# Small-molecule metabolites in human OVCAR-8 ovarian cancer cells (reversed-phase LC-MS, positive mode)

OVCAR-8 is a human ovarian carcinoma cell line that is sensitive to chemotherapy and is the parental line of the multidrug-resistant NCI/ADR-RES cells. The cells were grown in pyruvate-free RPMI 1640 with 5% fetal calf serum, counted into equal cell numbers, and extracted in cold methanol, acetonitrile and water. Polar metabolites were measured by reversed-phase UHPLC with Orbitrap mass spectrometry in positive ion mode.

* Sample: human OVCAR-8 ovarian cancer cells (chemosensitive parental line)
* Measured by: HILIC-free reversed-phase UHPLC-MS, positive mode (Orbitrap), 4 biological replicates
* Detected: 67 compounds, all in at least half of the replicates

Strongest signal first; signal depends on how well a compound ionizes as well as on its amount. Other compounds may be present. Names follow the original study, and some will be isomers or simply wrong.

* Creatine
* Choline
* Glutamic acid
* Glutathione
* Proline
* Leucine or Isoleucine
* Glutamine
* Valine
* Taurine
* Aspartic acid
* Alanine
* Arginine
* Nicotinamide
* Xanthine
* Carnitine
* Uracil
* Tryptophan
* Creatinine
* Threonine
* Cysteine
* Lysine
* Cysteinylglycine
* CAR 2:0
* Methionine
* Spermidine
* Asparagine
* Tyrosine
* Phenylalanine
* Glycine
* Phosphoserine
* Histidine
* Putrescine
* NAD+
* Guanine
* CAR 4:0
* Citrulline
* CAR 3:0
* Serine
* gamma-Glutamylglutamine
* Spermine
* Dimethylglycine
* CoA 18:2
* Cystathionine
* CAR 14:0
* 5-Hydroxyindoleacetic acid
* 5,6-Dihydrouracil
* CAR 18:1
* S-Adenosylmethionine
* ATP
* Glutathione disulfide
* GDP
* Hypotaurine
* CAR 16:1
* dAMP
* 5'-Phosphoribosyl-N-formylglycinamide
* NADH
* 4'-Phosphopantothenic acid
* CAR 6:0
* Allantoin
* Indole-3-acetic acid
* Quinolinic acid
* Ornithine
* NADPH
* Homocysteine
* IMP
* Uric acid
* Indole

Creatine gives the strongest signal, followed by choline, glutamate and glutathione, with free amino acids making up much of the rest. Signal intensity in electrospray depends on how well each compound ionizes, so ranks are not a direct measure of concentration.